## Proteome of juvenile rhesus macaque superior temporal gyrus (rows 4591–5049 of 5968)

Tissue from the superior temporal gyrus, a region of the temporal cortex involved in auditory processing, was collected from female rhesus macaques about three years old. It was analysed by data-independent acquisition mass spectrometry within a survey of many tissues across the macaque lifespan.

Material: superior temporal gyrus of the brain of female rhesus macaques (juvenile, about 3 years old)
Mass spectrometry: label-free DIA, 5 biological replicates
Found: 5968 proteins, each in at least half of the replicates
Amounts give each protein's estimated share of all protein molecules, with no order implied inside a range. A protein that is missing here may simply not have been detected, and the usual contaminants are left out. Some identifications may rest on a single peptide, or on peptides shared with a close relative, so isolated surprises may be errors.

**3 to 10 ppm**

| id | protein name |
| --- | --- |
| A0A1D5Q088 |  |
| A0A1D5Q0L6 |  |
| A0A1D5Q0U4 |  |
| A0A1D5Q2M3 |  |
| A0A1D5Q5U3 |  |
| A0A1D5Q6X6 |  |
| A0A1D5Q766 |  |
| A0A1D5Q9F8 |  |
| A0A1D5QAC7 |  |
| A0A1D5QAG2 |  |
| A0A1D5QCF9 |  |
| A0A1D5QCL9 |  |
| A0A1D5QDD6 |  |
| A0A1D5QFS3 |  |
| A0A1D5QFX9 |  |
| A0A1D5QGH4 | Protein scribble homolog |
| A0A1D5QH55 |  |
| A0A1D5QHF6 |  |
| A0A1D5QHT9 |  |
| A0A1D5QIF1 |  |
| A0A1D5QIH7 |  |
| A0A1D5QIT0 |  |
| A0A1D5QMC0 |  |
| A0A1D5QN20 |  |
| A0A1D5QPM1 |  |
| A0A1D5QPP4 |  |
| A0A1D5QUU7 |  |
| A0A1D5QUY5 |  |
| A0A1D5QWL9 |  |
| A0A1D5QWW6 |  |
| A0A1D5QYM9 |  |
| A0A1D5QZI5 |  |
| A0A1D5QZN6 |  |
| A0A1D5QZV7 |  |
| A0A1D5R039 |  |
| A0A1D5R0S2 |  |
| A0A1D5R1D3 |  |
| A0A1D5R1E8 |  |
| A0A1D5R1P4 |  |
| A0A1D5R1Y1 |  |
| A0A1D5R2J8 |  |
| A0A1D5R2P7 |  |
| A0A1D5R5K9 |  |
| A0A1D5R668 |  |
| A0A1D5R7Q3 |  |
| A0A1D5RAH2 |  |
| A0A1D5RCD0 |  |
| A0A1D5RE25 |  |
| A0A1D5RE61 |  |
| A0A1D5RGR6 |  |
| A0A1D5RIV1 |  |
| A0A1D5RK71 |  |
| ABCC8 | ATP-binding cassette sub-family C member 8 |
| ABCF2 | ATP binding cassette subfamily F member 2 |
| ABTB3 | Ankyrin repeat- and BTB/POZ domain-containing protein 3 |
| ACE | Angiotensin-converting enzyme |
| ACOX1 | Acyl-coenzyme A oxidase |
| ACP6 | Lysophosphatidic acid phosphatase type 6 |
| ADGRA1 | Adhesion G protein-coupled receptor A1 |
| AES | Amino-terminal enhancer of split isoform b |
| AFTPH | Aftiphilin |
| AJAP1 | Adherens junction-associated protein 1 |
| AKTIP | AKT-interacting protein |
| ALKBH4 | AlkB homolog 4, lysine demethylase |
| AMBP | Protein AMBP |
| AMPD3 | AMP deaminase |
| ANKRD13D | Ankyrin repeat domain 13D |
| ANO8 | Anoctamin |
| ANTXR1 | Anthrax toxin receptor 1 |
| ARC | Activity-regulated cytoskeleton-associated protein |
| ARHGAP24 | Rho GTPase-activating protein 24 |
| ARL2BP | ADP-ribosylation factor-like protein 2-binding protein |
| ARMH3 | UPF0668 protein C10orf76 |
| ASIC1 | Acid sensing ion channel subunit 1 |
| ATE1 | Arginyl-tRNA--protein transferase 1 |
| ATG16L1 | Autophagy-related protein 16-1 |
| ATG2B | Autophagy related 2B |
| ATPAF2 | ATP synthase mitochondrial F1 complex assembly factor 2 |
| ATXN2 | Ataxin 2 |
| ATXN3 | ubiquitinyl hydrolase 1 |
| B3GALT6 | Hexosyltransferase |
| B3GAT3 | Galactosylgalactosylxylosylprotein 3-beta-glucuronosyltransferase |
| BAG5 | BAG family molecular chaperone regulator 5 |
| BCAR1 | BCAR1 scaffold protein, Cas family member |
| BCAT2 | Branched-chain-amino-acid aminotransferase |
| BCL2L1 | Bcl-2-like protein 1 |
| BGN | Biglycan |
| BIRC6 | Dual E2 ubiquitin-conjugating enzyme/E3 ubiquitin-protein ligase BIRC6 |
| BMERB1 | BMERB domain containing 1 |
| BRCC3 | Lys-63-specific deubiquitinase |
| C12H2orf88 | Small membrane A-kinase anchor protein |
| C17orf100 | Uncharacterized protein C17orf100 |
| CACNB2 | Voltage-dependent L-type calcium channel subunit beta-2 |
| CBL | E3 ubiquitin-protein ligase CBL |
| CBX5 | Chromobox 5 |
| CCHCR1 | Coiled-coil alpha-helical rod protein 1 |
| CCM2 | CCM2 scaffold protein |
| CDH18 | Cadherin 18 |
| CERT1 | Ceramide transfer protein |
| CHAMP1 | Chromosome alignment-maintaining phosphoprotein 1 |
| CHMP4A | Transmembrane 9 superfamily member 1 |
| CLCN6 | Chloride channel protein |
| CLN6 | CLN6 transmembrane ER protein |
| CLPTM1L | Lipid scramblase CLPTM1L |
| CNOT3 | CCR4-NOT transcription complex subunit 3 |
| CNOT9 | CCR4-NOT transcription complex subunit 9 |
| CNTNAP4 | Contactin-associated protein-like 4 isoform 1 |
| COBL | Cordon-bleu WH2 repeat protein |
| COMMD5 | COMM domain-containing protein 5 |
| COX11 | Cytochrome c oxidase assembly protein COX11, mitochondrial |
| CSTF2 | Cleavage stimulation factor subunit 2 |
| CTSA | Carboxypeptidase |
| CUL4A | Cullin-4A |
| CYP27A1 | Cytochrome P450 family 27 subfamily A member 1 |
| DAGLB | Diacylglycerol lipase-beta |
| DAPK3 | non-specific serine/threonine protein kinase |
| DCAF6 | DDB1- and CUL4-associated factor 6 |
| DCAF7 | DDB1- and CUL4-associated factor 7 |
| DCAF8 | Peroxisomal biogenesis factor 19 |
| DCP1A | 5'-(N(7)-methylguanosine 5'-triphospho)-[mRNA] hydrolase |
| DDR1 | Epithelial discoidin domain-containing receptor 1 |
| DEGS1 | Sphingolipid delta(4)-desaturase DES1 |
| DGKH | Diacylglycerol kinase |
| DGKQ | Diacylglycerol kinase |
| DHCR24 | Delta(24)-sterol reductase |
| DIS3L2 | DIS3-like exonuclease 2 |
| DKC1 | H/ACA ribonucleoprotein complex subunit DKC1 |
| DNAJB5 | DnaJ heat shock protein family (Hsp40) member B5 |
| DNAJC10 | DnaJ homolog subfamily C member 10 |
| DNAJC16 | DnaJ homolog subfamily C member 16 |
| DNAL4 | Dynein light chain |
| DNER | Delta/notch like EGF repeat containing |
| DNPH1 | 2'-deoxynucleoside 5'-phosphate N-hydrolase 1 |
| DPAGT1 | UDP-N-acetylglucosamine--dolichyl-phosphate N-acetylglucosaminephosphotransferase |
| DPP9 | dipeptidyl-peptidase IV |
| DYNLT1 | Dynein light chain Tctex-type 1 |
| EDC3 | Enhancer of mRNA-decapping protein 3 |
| EDIL3 | EGF-like repeat and discoidin I-like domain-containing protein 3 |
| EGK_00246 | UBA domain-containing protein |
| EGK_00531 | CUB and Sushi multiple domains 2 |
| EGK_01109 | Membrane-associated guanylate kinase, WW and PDZ domain-containing protein 3 |
| EGK_03232 | Voltage-dependent L-type calcium channel subunit alpha |
| EGK_03515 | Tyrosine--tRNA ligase |
| EGK_03782 | Sulfite oxidase, mitochondrial |
| EGK_04557 | Endoplasmic reticulum junction formation protein lunapark |
| EGK_05722 | DNA annealing helicase and endonuclease ZRANB3 |
| EGK_05728 | Transmembrane protein 163 |
| EGK_06107 | Integrator complex subunit 5 |
| EGK_06115 | Neuroblast differentiation-associated protein AHNAK |
| EGK_06647 | Phosphatidylinositol 3,4,5-trisphosphate 5-phosphatase 2 |
| EGK_06896 | Interleukin-18 |
| EGK_06982 | NLR family member X1 |
| EGK_08204 | Shisa N-terminal domain-containing protein |
| EGK_08407 | Schlafen family member 12 |
| EGK_08545 | TOM1-like protein 1 |
| EGK_08731 | Signal transducer and activator of transcription |
| EGK_09171 | Sacsin |
| EGK_09827 | WD repeat-containing protein 18 |
| EGK_10008 | Tyrosine-protein kinase receptor |
| EGK_10282 | Trimeric intracellular cation channel type A |
| EGK_10340 | Kelch-like protein 26 |
| EGK_12150 | 3-oxoacyl-[acyl-carrier-protein] synthase, mitochondrial |
| EGK_12206 | LIM zinc-binding domain-containing protein |
| EGK_12249 | NCBP2 antisense 2 (head to head) |
| EGK_12262 | UBX domain-containing protein 7 |
| EGK_12594 | ubiquitinyl hydrolase 1 |
| EGK_12794 | E3 ubiquitin-protein ligase AMFR |
| EGK_12814 | Copine-2 |
| EGK_13748 | Large ribosomal subunit protein bL32m |
| EGK_13890 | D-ribitol-5-phosphate cytidylyltransferase |
| EGK_14438 | Phenylalanine--tRNA ligase, mitochondrial |
| EGK_14929 | Cullin-9 |
| EGK_17292 | Zona occludens protein 1 |
| EGK_17680 | Secretory carrier-associated membrane protein |
| EGK_18289 | Protein farnesyltransferase subunit beta |
| EGK_18439 | Galactocerebrosidase |
| EGK_18751 | Leucine-rich glioma-inactivated protein 3 |
| EGK_18877 | Zinc finger matrin-type protein 4 |
| EGK_19037 | RPE-spondin |
| EGK_19744 | J domain-containing protein |
| EGK_20074 | Translationally-controlled tumor protein |
| EML6 | EMAP like 6 |
| ENPP2 | Autotaxin |
| EPG5 | Ectopic P-granules 5 autophagy tethering factor |
| EPHB6 | Ephrin type-B receptor 6 |
| EPS15 | Epidermal growth factor receptor pathway substrate 15 |
| EPS8L2 | Epidermal growth factor receptor kinase substrate 8-like protein 2 |
| EXD2 | Exonuclease 3'-5' domain-containing protein 2 |
| EXTL2 | Exostosin-like 2 |
| F13A1 | Coagulation factor XIII A chain |
| F6Q1W7 |  |
| F6RYI5 |  |
| F6S1Y6 |  |
| F6S7L7 |  |
| F6SXG0 |  |
| F6U2S2 |  |
| F6UW16 |  |
| F6VAJ2 |  |
| F6VZ47 |  |
| F6W8Q9 |  |
| F6XRL0 |  |
| F6YM68 |  |
| F6YS32 |  |
| F6Z3X4 |  |
| F6Z7B1 |  |
| F6Z8B5 | Chromodomain helicase DNA binding protein 3 |
| F7AHN7 |  |
| F7B0I7 |  |
| F7BXC4 |  |
| F7CVA5 |  |
| F7FXC0 |  |
| F7G2D8 |  |
| F7G552 |  |
| F7GI31 |  |
| F7GRE8 |  |
| F7GVL9 |  |
| F7GYP6 |  |
| F7H0J5 |  |
| F7H3K9 |  |
| F7H436 |  |
| F7HCK6 |  |
| F7HQD3 |  |
| FAIM | Fas apoptotic inhibitory molecule 1 |
| FAM234A | Protein FAM234A |
| FBXO21 | F-box protein 21 |
| FBXO3 | F-box only protein 3 |
| FBXO44 | F-box protein 44 |
| FERMT3 | FERM domain containing kindlin 3 |
| FHIP1B | FHF complex subunit HOOK-interacting protein 1B |
| FLJ44606 | Glutaredoxin-like protein |
| FLNB | Filamin B |
| FNIP1 | Rap guanine nucleotide exchange factor 6 |
| FOCAD | Focadhesin |
| FOLH1B | glutamate carboxypeptidase II |
| FZD7 | Frizzled class receptor 7 |
| G7MP87 |  |
| GALT | Galactose-1-phosphate uridylyltransferase |
| GATC | Glutamyl-tRNA(Gln) amidotransferase subunit C, mitochondrial |
| GCHFR | GTP cyclohydrolase 1 feedback regulatory protein |
| GFM2 | Ribosome-releasing factor 2, mitochondrial |
| GLG1 | Golgi apparatus protein 1 |
| GMDS | GDP-mannose 4,6 dehydratase |
| GNPAT | Dihydroxyacetone phosphate acyltransferase |
| GOLT1B | Golgi transport 1B |
| GOSR1 | Golgi SNAP receptor complex member 1 |
| GPAA1 | Glycosylphosphatidylinositol anchor attachment 1 |
| GPRASP2 | G-protein coupled receptor-associated sorting protein 2 |
| GRAMD1A | GRAM domain containing 1A |
| GRID1 | Glutamate receptor |
| GRIK2 | Glutamate receptor |
| HECTD3 | E3 ubiquitin-protein ligase HECTD3 |
| HIKESHI | Protein Hikeshi |
| HTATIP2 | Protein arginine N-methyltransferase 3 |
| I2CYN6 |  |
| IGF2R | Cation-independent mannose-6-phosphate receptor |
| IK | IK cytokine |
| INPP5J | Phosphatidylinositol 4,5-bisphosphate 5-phosphatase A |
| IQSEC3 | IQ motif and SEC7 domain-containing protein 3 |
| ITGA1 | Integrin alpha-1 |
| ITGB4 | Integrin beta |
| ITIH5 | Inter-alpha-trypsin inhibitor heavy chain 5 |
| JAK1 | Tyrosine-protein kinase |
| KBTBD3 | Kelch repeat and BTB domain containing 3 |
| KCMF1 | E3 ubiquitin-protein ligase KCMF1 |
| KCNH1 | Potassium voltage-gated channel subfamily H member 1 isoform 1 |
| KCNJ3 | G protein-activated inward rectifier potassium channel 1 |
| KCNJ9 | G protein-activated inward rectifier potassium channel 3 |
| KCTD21 | BTB/POZ domain-containing protein KCTD21 |
| KIF13B | Kinesin family member 13B |
| LARP6 | La ribonucleoprotein 6, translational regulator |
| LIPA | Lipase |
| LMAN1 | Lectin, mannose binding 1 |
| LMCD1 | LIM and cysteine-rich domains protein 1 |
| LOC114669765 | Sulfotransferase |
| LOC716188 | Nipsnap homolog 3B |
| LRATD1 | LRAT domain containing 1 |
| LRRK2 | Leucine-rich repeat serine/threonine-protein kinase 2 |
| LSM14B | LSM family member 14B |
| LUC7L3 | Luc7-like protein |
| LUM | Lumican |
| LYN | Tyrosine-protein kinase |
| MAD2L1BP | MAD2L1 binding protein |
| MAEA | E3 ubiquitin-protein transferase MAEA |
| Mamu-A | MHC class I antigen |
| MAP3K10 | Mitogen-activated protein kinase kinase kinase |
| MAP4K3 | Mitogen-activated protein kinase kinase kinase kinase |
| MAPK8IP1 | Mitogen-activated protein kinase 8 interacting protein 1 |
| MCTP1 | Multiple C2 and transmembrane domain-containing protein 1 |
| MDGA1 | MAM domain-containing glycosylphosphatidylinositol anchor protein 1 |
| MEGF9 | Multiple epidermal growth factor-like domains protein 9 |
| MEST | Mesoderm specific transcript |
| METAP1 | Methionine aminopeptidase |
| MICU1 | Calcium uptake protein 1, mitochondrial |
| MIPEP | Mitochondrial intermediate peptidase |
| MLIP | Muscular LMNA interacting protein |
| MRPL24 | Large ribosomal subunit protein uL24m |
| MRPS21 | 28S ribosomal protein S21, mitochondrial |
| MRPS35 | 28S ribosomal protein S35, mitochondrial isoform 1 |
| MRPS6 | Small ribosomal subunit protein bS6m |
| MTHFR | Methylenetetrahydrofolate reductase |
| MUL1 | Mitochondrial ubiquitin ligase activator of NFKB 1 |
| MYL9 | Myosin light chain 9 |
| MYO9A | Unconventional myosin-IXa |
| MZT1 | Mitotic-spindle organizing protein 1 |
| MZT2B | Mitotic spindle organizing protein 2B |
| N4BP1 | NEDD4-binding protein 1 |
| NBL1 | Neuroblastoma suppressor of tumorigenicity 1 |
| NCAPD2 | Condensin complex subunit 1 |
| NDUFAF8 | NADH:ubiquinone oxidoreductase complex assembly factor 8 |
| NEU1 | Sialidase-1 |
| NF2 | NF2, moesin-ezrin-radixin like (MERLIN) tumor suppressor |
| NHLRC2 | NHL repeat-containing protein 2 |
| NHP2 | H/ACA ribonucleoprotein complex subunit 2 |
| NMD3 | 60S ribosomal export protein NMD3 |
| NMT2 | Glycylpeptide N-tetradecanoyltransferase |
| NOP56 | Nucleolar protein 56 |
| NPDC1 | Neural proliferation, differentiation and control 1 |
| NRDC | Nardilysin convertase |
| NT5DC1 | 5'-nucleotidase domain-containing protein 1 |
| NTMT1 | N-terminal Xaa-Pro-Lys N-methyltransferase 1 |
| NUDT12 | NAD-capped RNA hydrolase NUDT12 |
| NUP153 | Nuclear pore complex protein Nup153 |
| NUP155 | Nuclear pore complex protein Nup155 |
| NUP205 | Nucleoporin 205 |
| NYAP1 | Neuronal tyrosine phosphorylated phosphoinositide-3-kinase adaptor 1 |
| ORM1 | Alpha-1-acid glycoprotein |
| OSBPL10 | Oxysterol-binding protein |
| OSBPL3 | Oxysterol-binding protein |
| OSCP1 | Organic solute carrier partner 1 |
| PAG1 | Phosphoprotein membrane anchor with glycosphingolipid microdomains 1 |
| PAK4 | non-specific serine/threonine protein kinase |
| PBLD | Phenazine biosynthesis-like domain-containing protein |
| PCK2 | Phosphoenolpyruvate carboxykinase [GTP], mitochondrial |
| PENK | Proenkephalin-A |
| PGK2 | Phosphoglycerate kinase |
| PGM3 | Phosphoacetylglucosamine mutase |
| PHKA2 | Phosphorylase b kinase regulatory subunit |
| PIP5KL1 | Phosphatidylinositol 4-phosphate 5-kinase-like protein 1 |
| PIPOX | Peroxisomal sarcosine oxidase |
| PNMA6F | PNMA family member 6F |
| PNOC | Prepronociceptin |
| POLR2C | DNA-directed RNA polymerase II subunit RPB3 |
| PON2 | Paraoxonase |
| PPIE | Peptidyl-prolyl cis-trans isomerase E |
| PPP1R13B | Protein phosphatase 1 regulatory subunit 13B |
| PPP1R8 | Nuclear inhibitor of protein phosphatase 1 |
| PPP6R1 | Protein phosphatase 6 regulatory subunit 1 |
| PRKAA2 | 5'-AMP-activated protein kinase catalytic subunit alpha-2 |
| PRKAB1 | 5'-AMP-activated protein kinase subunit beta-1 |
| PRKAB2 | 5'-AMP-activated protein kinase subunit beta-2 |
| PRMT7 | Protein arginine N-methyltransferase |
| PRPF31 | U4/U6 small nuclear ribonucleoprotein Prp31 |
| PSMD10 | 26S proteasome non-ATPase regulatory subunit 10 |
| PSME3 | Proteasome activator complex subunit 3 |
| PTPRK | Receptor-type tyrosine-protein phosphatase kappa |
| PVRL3 | Nectin-3 |
| QRSL1 | Glutamyl-tRNA(Gln) amidotransferase subunit A, mitochondrial |
| RAD50 | DNA repair protein RAD50 |
| RANBP2 | E3 SUMO-protein ligase RanBP2 |
| RANBP3 | Ran-binding protein 3 |
| RASAL2 | RAS protein activator like 2 |
| RBM10 | RNA binding motif protein 10 |
| RBM12B | RNA-binding protein 12B |
| RECQL | ATP-dependent DNA helicase |
| RGS12 | Regulator of G-protein signaling 12 |
| RILPL1 | RILP-like protein 1 |
| RIMS4 | Regulating synaptic membrane exocytosis 4 |
| RING1 | E3 ubiquitin-protein ligase RING1 |
| RNF170 | E3 ubiquitin-protein ligase RNF170 |
| RNLS | Renalase, FAD dependent amine oxidase |
| RPA3 | Replication protein A 14 kDa subunit |
| RPRD1B | Regulation of nuclear pre-mRNA domain-containing protein |
| RPS6KA4 | non-specific serine/threonine protein kinase |
| RUFY1 | RUN and FYVE domain-containing protein 1 |
| SAA4 | Serum amyloid A protein |
| SDSL | L-serine deaminase |
| SEC24D | SEC24 homolog D, COPII coat complex component |
| SEC63 | Translocation protein SEC63 homolog |
| SEL1L | Protein sel-1 homolog 1 |
| SEPTIN10 | Septin 10 |
| SERPINA3 | Alpha-1-antichymotrypsin |
| SF3B5 | Splicing factor 3B subunit 5 |
| SF3B6 | Splicing factor 3B subunit 6 |
| SGSM1 | Small G protein signaling modulator 1 |
| SH3PXD2A | SH3 and PX domain-containing protein 2A |
| SLC22A17 | Solute carrier family 22 member 17 |
| SLC25A44 | Solute carrier family 25 member 44 |
| SLC25A51 | Mitochondrial carrier triple repeat protein 1 |
| SLC35F6 | Solute carrier family 35 member F6 |
| SLC41A3 | Solute carrier family 41 member |
| SLC6A12 | Transporter |
| SLITRK5 | SLIT and NTRK like family member 5 |
| SMC3 | Structural maintenance of chromosomes protein |
| SMG1 | Serine/threonine-protein kinase SMG1 |
| SMG5 | Nonsense-mediated mRNA decay factor |
| SNRNP40 | U5 small nuclear ribonucleoprotein 40 kDa protein |
| SNX13 | Sorting nexin 13 |
| SPATA20 | Spermatogenesis-associated protein 20 |
| SPECC1 | Sperm antigen with calponin homology and coiled-coil domains 1 |
| SPEG | Striated muscle enriched protein kinase |
| SPHK2 | sphingosine kinase |
| SPRED1 | Sprouty related EVH1 domain containing 1 |
| SQOR | Sulfide:quinone oxidoreductase, mitochondrial |
| SRPRA | Signal recognition particle receptor subunit alpha |
| SRSF11 | Serine and arginine rich splicing factor 11 |
| STX18 | Syntaxin-18 |
| SYT16 | Synaptotagmin 16 |
| TAPT1 | Transmembrane anterior posterior transformation 1 |
| TBC1D22B | TBC1 domain family member 22B |
| TBR1 | T-box brain protein 1 |
| TDP2 | Tyrosyl-DNA phosphodiesterase 2 |
| TENM2 | Teneurin-2 |
| TFB1M | rRNA adenine N(6)-methyltransferase |
| TGOLN2 | Trans-golgi network protein 2 |
| TIAM1 | TIAM Rac1 associated GEF 1 |
| TLE3 | TLE family member 3, transcriptional corepressor |
| TMCC2 | Transmembrane and coiled-coil domain family 2 |
| TMEM132D | Transmembrane protein 132D |
| TMEM143 | Transmembrane protein 143 |
| TMEM167A | Protein kish |
| TMEM199 | Transmembrane protein 199 |
| TMLHE | Trimethyllysine dioxygenase, mitochondrial |
| TMOD3 | Tropomodulin-3 |
| TMTC3 | Protein O-mannosyl-transferase TMTC3 |
| TPMT | Thiopurine S-methyltransferase |
| TRAPPC13 | Trafficking protein particle complex subunit 13 |
| TRAPPC8 | Trafficking protein particle complex subunit 8 |
| TRHDE | Thyrotropin-releasing hormone-degrading ectoenzyme |
| TRMT10C | tRNA methyltransferase 10 homolog C |
| TSC1 | Hamartin isoform 1 |
| TTPAL | Alpha-tocopherol transfer protein-like |
| TUBGCP2 | Gamma-tubulin complex component |
| UBAC1 | UBA domain containing 1 |
| UBASH3A | Ubiquitin-associated and SH3 domain-containing protein A |
| UBL7 | Ubiquitin-like protein 7 |
| UCKL1 | Uridine-cytidine kinase |
| UFSP2 | Ufm1-specific protease 2 |
| USP12 | ubiquitinyl hydrolase 1 |
| USP13 | Ubiquitin carboxyl-terminal hydrolase |
| USP24 | Ubiquitin carboxyl-terminal hydrolase 24 |
| USP39 | ubiquitinyl hydrolase 1 |
| USP43 | ubiquitinyl hydrolase 1 |
| VEZT | Vezatin |
| VPS37B | VPS37B subunit of ESCRT-I |
| VPS37C | VPS37C subunit of ESCRT-I |
| VPS41 | Vacuolar protein sorting-associated protein 41 homolog |
| VPS9D1 | VPS9 domain containing 1 |
| VRK1 | Serine/threonine-protein kinase VRK1 |
| WASHC3 | WASH complex subunit 3 |
| XPR1 | Solute carrier family 53 member 1 |
| YIPF3 | Protein YIPF3 |
| YTHDF2 | YTH domain-containing family protein |
| ZC3H7B | Zinc finger CCCH-type containing 7B |
| ZC3HC1 | Zinc finger C3HC-type containing 1 |
| ZNF593 | Zinc finger protein 593 |
| ZNF614 | Zinc finger protein 614 |
| ZNF654 | Zinc finger protein 654 |
| ZNRF2 | E3 ubiquitin-protein ligase ZNRF2 |
| ZZEF1 | Zinc finger ZZ-type and EF-hand domain containing 1 |